== Mus musculus Sestrin-2 (Sesn2) ==

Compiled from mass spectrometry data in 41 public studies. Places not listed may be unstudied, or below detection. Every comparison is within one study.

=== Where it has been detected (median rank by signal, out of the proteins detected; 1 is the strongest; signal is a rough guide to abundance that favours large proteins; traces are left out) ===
* morula | #1900 of 3300 (1 study)
* podocytes | #3200 of 7400 (1 study)
* cortical astrocytes | #3200 of 6500 (1 study)
* NSC-34 cells | #3300 of 6300 (1 study)
* embryonic stem cells | #3700 of 6800 (6 studies, 3400 to 4800)
* Hepa 1-6 cells | #4200 of 7800 (1 study)
* hippocampal neurons | #4300 of 8000 (1 study)
* embryonic fibroblasts | #4500 of 7900 (4 studies, 3900 to 5200)
* mini-oocytes | #4100 of 6000 (1 study)
* CD8+ T cells | #4600 of 7500 (2 studies, 4400 to 4800)
* pancreatic islets | #4900 of 8500 (2 studies, 4400 to 5500)
* testis | #4800 of 7800 (2 studies, 4200 to 5500)
* IMG microglial cells | #5000 of 8100 (1 study)
* visceral adipose tissue | #5200 of 8700 (1 study)
* B16-F10 cells | #4800 of 7400 (1 study)
* subcutaneous adipose tissue | #5300 of 8700 (1 study)
* primary neurons | #5500 of 9200 (1 study)
* B cells | #5100 of 7500 (1 study)
* pancreas | #5500 of 7900 (1 study)

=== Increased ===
* primary B cells from mouse lymph nodes | MYCi361 vs untreated, both activated | 8.4× (n=3)
* primary CD4+ T cells from mice transduced with a Foxk1 vector vs primary CD4+ T cells from mice transduced with an empty vector | FOXK1 overexpression vs empty vector, non-stimulated | 1.7× (n=4)
* primary CD4+ T cells from mice transduced with a Foxk1 vector vs primary CD4+ T cells from mice transduced with an empty vector | FOXK1 overexpression vs empty vector, both activated with CD3/CD28 for 48 h | 1.6× (n=4)
* primary CD4+ T cells from mice transduced with an empty vector | CD3/CD28 activation for 24 h vs non-stimulated, empty vector | 3.7× (n=4)
* primary CD4+ T cells from mice transduced with an empty vector | CD3/CD28 activation for 48 h vs non-stimulated, empty vector | 4.5× (n=4)
* CD8+ T cells from wild-type mice | CD3/CD28 stimulation for 48 h vs not stimulated, Foxk1 knockout | quantified only in KO 48 h (n=4)
* in vitro activated cytotoxic T lymphocytes from mouse, maintained in IL-2 | Usp30 knockout vs wild type, IL-2 maintained | 1.7× (n=4)
* in vitro activated cytotoxic T lymphocytes from mouse, maintained in IL-2 | Usp30 knockout vs wild type, both restimulated with anti-CD3 for 4.5 h | 1.7× (n=4)
* in vitro activated cytotoxic T lymphocytes from mouse, maintained in IL-2 | Usp30 knockout vs wild type, both restimulated with anti-CD3 for 4.5 h plus cycloheximide | 2.2× (n=4)
* cultured dorsal root ganglion explants of adult wild-type mice | oxaliplatin (50 uM, 48 h) vs vehicle | 2.1× (n=4)
* cultured dorsal root ganglion explants of adult wild-type mice | oxaliplatin (25 uM, 48 h) vs vehicle | 2.3× (n=4)
* mouse EPP2 pancreatic cancer cells with doxycycline-induced Cas9 | Elp3 knockout vs control, both with 50 nM rapamycin | 2.7× (n=5)
* mouse embryonic stem cell-derived gastruloids | 72 h vs 0 h | 1.6× (n=3)
* mouse embryonic stem cell-derived gastruloids | 120 h vs 0 h | 1.7× (n=3)
* mouse Hepa1-6 hepatoma cells | 6-AN/Cys@ZIF-8 (24 h) vs untreated | 3× (n=4)
* immortalized adult-derived mouse microglial (IMG) cells | LPS (24 h) vs untreated, in wild type cells | 1.8× (n=3)
* immortalized adult-derived mouse microglial (IMG) cells | LPS (24 h) vs untreated, in Kdm5b knockout cells | 2.1× (n=3)
* mouse oocytes and preimplantation embryos | late 2-cell embryo vs late 1-cell embryo | quantified only in late 2-cell (n=3)
* liver of mice | high-fat diet vs normal chow diet | 2.1× (n=8)
* lung tissue of mice | bleomycin-induced fibrosis at day 28 vs healthy day 0 | 1.5× (n=4)
* mouse MBEC4 brain microvascular endothelial cells | low arginine vs normal arginine medium, both with DMSO | 1.6× (n=3)
* pancreas of mice | cerulein-induced acute pancreatitis vs sham | 2.1× (n=6)
* RAW264.7-Dox-Cas9 mouse macrophage cells with Cas9 induced by doxycycline | Psmb7 knockout vs ROSA control knockout, untreated | 5.2× (n=3)
* RAW264.7-Dox-Cas9 mouse macrophage cells with Cas9 induced by doxycycline | Psmb7 knockout vs ROSA control knockout, both stimulated with LPS | 4.8× (n=3)

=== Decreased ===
* in vitro activated cytotoxic T lymphocytes from mouse, maintained in IL-2 | cycloheximide vs none, during 4.5 h anti-CD3 restimulation, wild type | 2.5× (n=4)
* in vitro activated cytotoxic T lymphocytes from mouse, maintained in IL-2 | cycloheximide vs none, during 4.5 h anti-CD3 restimulation, Usp30 knockout | 2.1× (n=4)
* mouse MBEC4 brain microvascular endothelial cells | GCN2iB vs DMSO, in low arginine medium | 2.1× (n=3)

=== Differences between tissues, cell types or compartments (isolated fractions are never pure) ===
* mouse neural stem cells | nucleus vs whole cell input | 1.9× higher (n=4)